Title: Romo1 (Reactive oxygen species modulator 1), Mus musculus [P60603]

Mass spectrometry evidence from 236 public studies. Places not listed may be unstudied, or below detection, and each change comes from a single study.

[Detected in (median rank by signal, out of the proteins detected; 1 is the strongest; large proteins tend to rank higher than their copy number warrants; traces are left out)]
- BV-2 cells; #530 of 7100 (2 studies, 480 to 570)
- left ventricle; #590 of 4900 (3 studies, 260 to 1600)
- small intestine; #780 of 6900 (1 study)
- brown adipose tissue; #780 of 5300 (6 studies, 460 to 1800)
- cancer-associated fibroblasts; #810 of 5500 (1 study)
- oocytes; #700 of 3600 (3 studies, 670 to 1400)
- adipose tissue; #970 of 6500 (1 study)
- immortalized bone marrow-derived macrophages; #720 of 3500 (3 studies, 700 to 2800)
- GT1-7 cells; #770 of 3700 (1 study)
- soleus muscle; #920 of 5000 (3 studies, 840 to 1200)
- intestinal epithelial cells; #1200 of 7300 (1 study)
- skeletal muscle fibers; #630 of 1800 (1 study)
- immortalized macrophages; #1000 of 4900 (1 study)
- cardiomyocytes; #640 of 1800 (3 studies, 570 to 1500)
- right ventricle; #1100 of 4900 (3 studies, 650 to 1200)
- cardiac outflow tract; #1200 of 6200 (1 study)
- kidney tubules; #1200 of 6100 (2 studies, 1100 to 1400)
- pancreatic cancer organoids; #1200 of 5100 (1 study)
- gastrocnemius muscle; #1100 of 3400 (4 studies, 780 to 1800)
- heart; #1200 of 4100 (23 studies, middle half 950 to 1600)
- late 2-cell embryo; #1400 of 5200 (2 studies, 1100 to 1700)
- cultured microglia; #1700 of 7000 (1 study)
- calvarial osteoblasts; #1400 of 4800 (1 study)
- tibialis anterior muscle; #1200 of 3000 (1 study)
- MII oocytes; #1600 of 5200 (2 studies, 1400 to 1800)
- primary neurons; #2100 of 9200 (1 study)
- morula; #1500 of 4300 (2 studies, 850 to 2100)
- late 1-cell embryo; #1600 of 5200 (2 studies, 1500 to 1800)
- splenic red pulp macrophages; #1800 of 6400 (1 study)
- stomach; #2200 of 8000 (2 studies, 1000 to 3400)
- glomerulus; #1800 of 5300 (2 studies, 1100 to 2600)
- skeletal muscle; #1600 of 3800 (8 studies, middle half 610 to 2300)
- J774A.1 cells; #2000 of 5900 (1 study)
- gastric epithelial cells; #1800 of 4400 (1 study)
- heart left ventricle; #1900 of 4600 (4 studies, 1300 to 2300)
- Y1 cells; #1600 of 3400 (1 study)
- left atrium; #2100 of 5500 (1 study)
- ovary; #2400 of 6900 (2 studies, 2100 to 2600)
- brain; #2400 of 6900 (12 studies, middle half 1800 to 4100)
- subcutaneous adipose tissue; #2800 of 8700 (1 study)
- liver; #2200 of 5700 (29 studies, middle half 1600 to 2900)
- hippocampus; #2400 of 6600 (8 studies, middle half 2100 to 3400)
- full-grown oocytes; #1700 of 3400 (1 study)
- hepatocytes; #2500 of 7100 (2 studies, 2100 to 3000)
- kidney; #2200 of 5500 (14 studies, middle half 1700 to 2900)
- lens fiber cells; #1500 of 2400 (1 study)
- right atrium; #2300 of 5500 (1 study)
- embryonic fibroblasts; #2500 of 6400 (11 studies, middle half 2300 to 2900)
- small intestine epithelium; #2200 of 4900 (1 study)
- pancreatic cancer cells; #2700 of 7100 (1 study)
- visceral adipose tissue; #3000 of 8700 (1 study)
- pluripotent stem cells; #2700 of 7000 (1 study)
- retina; #2700 of 6700 (2 studies, 1100 to 4300)
- astrocytes; #2800 of 6800 (2 studies, 1800 to 3800)
- lung; #3100 of 8400 (3 studies, 3100 to 3700)
- jejunum; #3000 of 7600 (2 studies, 1300 to 4700)
- IMG microglial cells; #3000 of 7700 (2 studies, 2300 to 3800)
- marginal zone B cells; #2400 of 4900 (1 study)
- splenic marginal zone B cells; #2400 of 4900 (1 study)
- bone marrow-derived macrophages; #2800 of 6300 (2 studies, 2700 to 2800)
- Hepa 1-6 cells; #2700 of 6100 (2 studies, 460 to 5000)
- macrophages; #2600 of 5500 (2 studies, 2300 to 2900)
- peritoneal macrophages; #2900 of 6800 (1 study)
- CD8+ T cells; #3000 of 7100 (6 studies, 2000 to 5000)
- striatum; #2800 of 6500 (3 studies, 1400 to 3100)
- colon; #3400 of 9400 (2 studies, 2600 to 4300)
- alveolar type 2 cells; #2200 of 3700 (1 study)
- brain endothelial cells; #3100 of 7200 (1 study)
- cortical neurons; #2800 of 6000 (3 studies, 1100 to 5300)
- pancreas; #3200 of 7400 (2 studies, 2500 to 3900)
- cerebral cortex; #2600 of 4500 (3 studies, 1900 to 3400)
- kidney glomerulus; #3600 of 8800 (1 study)
- spleen; #3500 of 8100 (3 studies, 2700 to 4500)
- pancreatic islets; #3600 of 8500 (2 studies, 2700 to 4400)
- intestine; #3400 of 7800 (2 studies, 2300 to 4600)
- testis; #3800 of 9500 (2 studies, 3000 to 4600)
- microglia; #3000 of 6000 (3 studies, 2500 to 4000)
- cytotoxic T cells; #3200 of 6800 (2 studies, 3200 to 3300)
- intestinal organoids; #2900 of 5300 (2 studies)
- hematopoietic progenitor cells; #3200 of 6600 (1 study)
- CGR8 cells; #3100 of 6000 (1 study)
- epididymal white adipose tissue; #2800 of 4800 (1 study)
- blood progenitor cells; #3800 of 8300 (1 study)
- retinal progenitor cells; #3100 of 4700 (1 study)
- dorsal root ganglion; #4200 of 8800 (2 studies, 3500 to 5000)
- embryonic stem cells; #3400 of 5700 (7 studies, 630 to 4100)
- T cells; #4000 of 7400 (1 study)
- diaphragm; #3700 of 6100 (1 study)
- RAW264.7 cells; #3800 of 6200 (1 study)
- NSC-34 cells; #3900 of 6300 (1 study)
- MEF cells; #3500 of 5100 (1 study)
- pericytes; #3500 of 5000 (1 study)
- thoracic aorta; #4400 of 7900 (1 study)
- hepatoma cells; #4600 of 8600 (1 study)
- B cells; #4000 of 6000 (1 study)
- thalamus; #5000 of 8800 (1 study)
- lung fibroblasts; #4600 of 7100 (1 study)
- posterior presomitic mesoderm; #4800 of 7400 (1 study)
- activated B cells; #4900 of 7800 (2 studies, 4300 to 5600)
- somites; #4900 of 7500 (1 study)
- anterior presomitic mesoderm; #5000 of 7500 (1 study)
- round spermatids; #4800 of 7000 (1 study)
- spinal cord macrophages; #5400 of 8400 (1 study)

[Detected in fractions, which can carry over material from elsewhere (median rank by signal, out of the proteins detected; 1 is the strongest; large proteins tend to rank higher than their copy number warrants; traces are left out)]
- GT1-7 cells, mitochondria; #320 of 3400 (1 study)
- brown adipocytes, mitochondria; #330 of 3200 (1 study)
- GT1-7 cells, light organelle pellet; #400 of 3500 (1 study)
- heart, mitochondria; #270 of 1300 (3 studies, 260 to 300)
- heart, membranes; #790 of 2700 (1 study)
- frontal cortex, synaptosomes; #850 of 3000 (1 study)
- hepatic stellate cells, membranes; #970 of 3900 (1 study)
- cortical neuron soma, soma; #1200 of 5800 (1 study)
- small intestinal epithelial cells, membranes; #1300 of 6400 (1 study)
- inferior colliculus, synaptosome-enriched P2 fraction; #1200 of 4700 (1 study)
- brown adipose tissue, mitochondria; #1100 of 4300 (1 study)
- brain microvessels, microvascular fragments; #2100 of 9100 (1 study)
- bone marrow, membranes; #2700 of 8900 (1 study)

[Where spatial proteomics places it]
- mitochondrion; liver

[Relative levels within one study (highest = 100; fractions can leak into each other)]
- right ventricle 100, left ventricle 40, right atrium 22, left atrium 20
- kidney 100, brain 50, liver 47
- BV-2 cells 100, cultured microglia 24, microglia 8
- kidney 100, liver 53, brain 52
- dorsal spinal cord 100, dorsal root ganglion 54, sciatic nerve 12
- fractions of 4T1 cells: motile vesicles 100, blebbisomes 98, 2800 g pellet 51, large extracellular vesicles 9

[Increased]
- primary B cells from mouse lymph nodes, activated in culture; LPS + IL-4 stimulation vs naive: 3.1x (n=3)
- primary B cells from mouse lymph nodes; activated vs naive: 9.5x (n=3)
- CD19+ B cells sorted from lymph nodes of adult C57BL/6 mice; LPS and IL-4 (24 h) vs naive: 3.7x (n=3)
- B cells purified from lymph nodes of adult C57BL/6 mice; anti-CD40 (40 h) vs naive: 2.5x (n=3)
- B cells purified from lymph nodes of adult C57BL/6 mice; anti-CD40 + IL-4 (40 h) vs naive: 4.1x (n=3)
- B cells purified from lymph nodes of adult C57BL/6 mice; anti-IgM (40 h) vs naive: 6x (n=3)
- B cells purified from lymph nodes of adult C57BL/6 mice; anti-IgM + anti-CD40 (40 h) vs naive: 4.2x (n=3); this study has 2 more such comparisons
- CD8+ T cells from wild-type mice; CD3/CD28 stimulation for 48 h vs not stimulated, Foxk1 knockout: 2.2x (n=4)
- cerebellar synaptosomes of postnatal day 14 mice; Cstb knockout vs wild type: 3.2x (n=5)
- mouse embryonic fibroblasts and early iPSC colonies during reprogramming with Yamanaka factors; CYLD-deficient vs wild-type, day 3 of reprogramming: 1.5x (n=3)
- mouse embryonic fibroblasts and early iPSC colonies during reprogramming with Yamanaka factors; CYLD-deficient vs wild-type, day 4 of reprogramming: 1.9x (n=3)
- epiblast-like cells differentiated for 48 h from mouse J1 embryonic stem cells vs naive mouse J1 embryonic stem cells cultured in 2i/LIF; epiblast-like cells (48 h differentiation) vs naive embryonic stem cells, both wild type: 1.5x (n=3)
- gastrocnemius muscle of adult male mice; COX10 knockout vs wild type: 2x (n=3)
- immortalized mouse macrophages (wild type); LPS (6 h) vs untreated: 1.8x (n=3)
- immortalized mouse macrophages with CRISPR MARCKS knockout; LPS (24 h) vs untreated, in MARCKS knockout cells: 1.6x (n=3)
- cultured mouse keratinocytes co-cultured with dermal fibroblasts; Foxn1 overexpression vs GFP control, both in hypoxia: 1.5x
- kidney of C57BL/6J mice; 4 weeks vs 1 week of age: 3.2x (n=10)
- liver tissue of adult male C57BL/6N mice on a high-fat diet; IMT vs vehicle, both on a high-fat diet: 1.7x (n=3)
- ultrapure mitochondria isolated from liver of adult male C57BL/6N mice on a chow diet; IMT vs vehicle, both on a chow diet: 1.6x (n=3)
- ultrapure mitochondria isolated from liver of adult male C57BL/6N mice on a high-fat diet; IMT vs vehicle, both on a high-fat diet: 1.7x (n=3)
- oocytes isolated from mouse ovaries; postnatal day 5 vs day 2: 2.7x (n=6)
- oocytes isolated from mouse ovaries; postnatal day 15 vs day 10: 1.8x (n=6)
- sorted male germ cells from mouse testis; zygotene vs leptotene spermatocytes: 1.8x (n=3)
- triceps muscle of mice; exercise training vs sedentary: 2.1x (n=5)

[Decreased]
- primary B cells from mouse lymph nodes, activated in culture; rapamycin vs no rapamycin, both with anti-IgM + anti-CD40 + IL-4: 1.6x (n=3)
- blastocysts from C57BL/6J female x PWK/PhJ male mice, cultured in vitro from 8-cell embryos vs full-grown oocytes of C57BL/6J female mice; blastocyst vs full-grown oocyte: quantified only in Full-grown oocyte (n=2)
- primary CD4+ T cells from mice transduced with a Foxk1 vector vs primary CD4+ T cells from mice transduced with an empty vector; FOXK1 overexpression vs empty vector, non-stimulated: 1.6x (n=4)
- in vitro activated cytotoxic T lymphocytes from mouse, maintained in IL-2; Usp30 knockout vs wild type, IL-2 maintained: 2.2x (n=4)
- in vitro activated cytotoxic T lymphocytes from mouse, maintained in IL-2; cycloheximide vs none, during 4.5 h anti-CD3 restimulation, wild type: 2x (n=4)
- heart tissue of mice; heterozygous Chchd10 mutant knock-in vs wild type: 2.6x (n=4)
- Percoll-purified mitochondria from hearts of mice; Polrmt knockout vs control: 1.6x (n=9)
- Percoll-purified mitochondria from hearts of mice; Twnk knockout vs control: quantified only in Twnk control (n=3)
- mini-gut organoids grown from mouse Lgr5+ intestinal stem cells in Matrigel; differentiated enterocyte-like state (Wnt inhibition with IWP-2) vs crypt-like state (Wnt stimulation with CHIR99021): 1.6x (n=3)
- mini-gut organoids grown in Matrigel from mouse Lgr5+ intestinal stem cells; differentiated (Wnt inhibition, IWP-2) vs crypt-like (Wnt stimulation, CHIR99021): 1.6x (n=3)
- left ventricle of adult mice; chronic hypoxia added to high-fat diet and L-NAME vs high-fat diet and L-NAME alone: 2.3x (n=5)
- cytoplasmic fraction of livers from 3-month-old C57BL/6 mice; hepatocyte-specific Atg7 knockout vs control: 1.6x
- cytoplasmic fraction of livers from 3-month-old C57BL/6 mice; hepatocyte Atg7 knockout with p62 S351A vs control: 1.8x
- liver of mice; high-fat diet vs normal chow diet: 1.6x (n=8)
- mouse macrophages in culture; Neisseria OMVs (50 µg/mL, 24 h) vs PBS: 2x (n=3)
- mouse embryonic fibroblast (MEF) cells; osmotic stress (sucrose 450 mosm/L, 24 h) vs control medium, both mock transfected: 2.5x (n=5)
- right ventricle of mice; Pkp2 conditional knockout vs control: 1.3x (n=5)

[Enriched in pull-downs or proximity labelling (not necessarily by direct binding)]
- biotinylated proteins captured from hippocampal CA1 pyramidal neurons of mice; PSD95 intrabody-TurboID vs control TurboID, AppNL-G-F mice, 1 month: 2.5x (n=4)
- biotinylated proteins captured from hippocampal CA1 pyramidal neurons of mice; PSD95 intrabody-TurboID vs control TurboID, wild-type mice, 6 months: 2.6x (n=4)

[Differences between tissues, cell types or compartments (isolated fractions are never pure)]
- extracellular vesicles from mouse 4T1 breast cancer cells; MoVes vs large EVs: 8.6x higher (n=3)
- Mus musculus; dorsal spinal cord vs dorsal root ganglia: 1.7x higher (n=6)
- Mus musculus; kidney vs brain: 2x higher (n=2)
- Mus musculus; kidney vs brain: 1.9x higher (n=2)
- Mus musculus; Lgr5-high cells vs Lgr5-low cells: 23x higher (n=12)
- heart tissue of mice; right atrium vs right ventricle: 4.3x lower (n=3)